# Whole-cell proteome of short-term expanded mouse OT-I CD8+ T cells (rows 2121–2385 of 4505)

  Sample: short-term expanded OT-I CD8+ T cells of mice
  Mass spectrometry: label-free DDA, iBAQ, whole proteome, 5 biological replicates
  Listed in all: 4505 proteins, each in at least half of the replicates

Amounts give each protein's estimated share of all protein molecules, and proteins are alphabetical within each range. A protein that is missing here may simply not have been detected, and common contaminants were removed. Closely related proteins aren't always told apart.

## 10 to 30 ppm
  1600014C10Rik
  Acbd3
  Aco1
  Acsf2
  Acyp1
  Adpgk
  Akap8
  Akr7a2
  Aldh16a1
  Ap1b1
  Aqr
  Arfgap1
  Arhgap30
  Arhgap4
  Arhgap9
  Arid1a
  Arl1
  Arpc1a
  Ash2l
  Asl
  Asrgl1
  Atp1b1
  Atp6v1h
  B4galt1
  Bcat1
  Bnip1
  Bola1
  Brd2
  Brix1
  Cars1
  Ccdc86
  Cd82
  Cdc73
  Cdipt
  Chlsn
  Ckb
  Cks1b
  Clpx
  Cmtr1
  Cnot3
  Cpsf2
  Csnk1a1
  Cst3
  Ctdspl2
  Ctps2
  Czib
  Dap
  Dbt
  Dcp1a
  Dctn3
  Dctn6
  Ddrgk1
  Derl2
  Dffa
  Dgka
  Dhodh
  Dnaja3
  Dnajc15
  Dnajc19
  Dnph1
  Dohh
  Drap1
  Eefsec
  Eif1ad
  Eif2b3
  Eif2s3y
  Eri1
  Evi2b
  Exosc2
  Fam3c
  Fam76b
  Fcf1
  Flii
  Foxk1
  Fxn
  Fyn
  Gabpb2
  Gapvd1
  Gcat
  Gimap1
  Gins3
  Gins4
  Gipc1
  Gnl2
  Gpd1l
  Gpkow
  Grap
  Grwd1
  Gsk3a
  Gsr
  Gtf2e2
  H2-T23
  Haus5
  Hdgfl2
  Heatr1
  Hibch
  Hint2
  Hmgcs1
  Iars2
  Inpp1
  Ipo4
  Iqgap2
  Irf4
  Isg20l2
  Kdm1a
  Kif11
  Kif22
  Kifc5b
  Lactb2
  Lag3
  Lsm1
  Luc7l
  Lyrm4
  Mak16
  Man2a1
  Mapkapk3
  Mcmbp
  Meaf6
  Mecr
  Metap1
  Mettl1
  Mettl26
  Mob2
  Mob3a
  Mpdu1
  Mre11
  Mrpl2
  Mrpl22
  Mrpl37
  Mrpl38
  Mrpl4
  Mrpl54
  Mrpl58
  Mrps25
  Mrps26
  Mrps30
  Mtx1
  Naa40
  Nae1
  Naxe
  Nckap1l
  Ndufa11
  Ndufb9
  Ndufs4
  Nelfa
  Nfatc2ip
  Nfs1
  Nfyc
  Nol12
  Nol9
  Nploc4
  Nsdhl
  Ntan1
  Nubp1
  Nudt9
  Nup205
  Nup88
  Oard1
  Oga
  Pacs1
  Paf1
  Pak1ip1
  Paox
  Parp9
  Pdcl3
  Pdhx
  Pdxk
  Pepd
  Pex14
  Pgp
  Phf6
  Picalm
  Plekho2
  Pmpca
  Pnpt1
  Pold3
  Poldip2
  Pop1
  Pou2f1
  Ppif
  Ppp2r5a
  Ppp3cb
  Preb
  Prkca
  Prkch
  Prkrip1
  Prpf18
  Ptcd3
  Ptk2b
  Ptpn22
  Pus7
  Pycr3
  Qrich1
  Rab5b
  Rad23a
  Rbm15
  Rcn1
  Rcn2
  Rela
  Rhot2
  Rnf114
  Rpap3
  Rrp15
  Rrp1b
  Saraf
  Sars2
  Scaf11
  Scpep1
  Sec11c
  Senp3
  Sf3b4
  Sh3glb1
  Sh3glb2
  Sin3a
  Slc16a1
  Slc1a5
  Slc25a13
  Slc25a20
  Slc4a1ap
  Slc7a1
  Smad3/Smad9
  Smap1
  Smarcc2
  Sms
  Sp3
  Stag2
  Stat6
  Strn
  Stx5
  Supt6h
  Taf9
  Tapbpl
  Tbc1d15
  Tbl1xr1
  Tbl2
  Tex10
  Tfip11
  Thoc1
  Thumpd3
  Tmed4
  Tmed7
  Tmem165
  Tmem167a
  Tox4
  Tpd52
  Tpp1
  Tradd
  Trmt2a
  Tsg101
  Ttc33
  Uba3
  Ube2z
  Ubfd1
  Ubxn4
  Ubxn7
  Utp4
  Vat1
  Vps52
  Xab2
  Xrcc1
  Ythdf1
  Zc3h4
  Zfr
  Znf622
  Zw10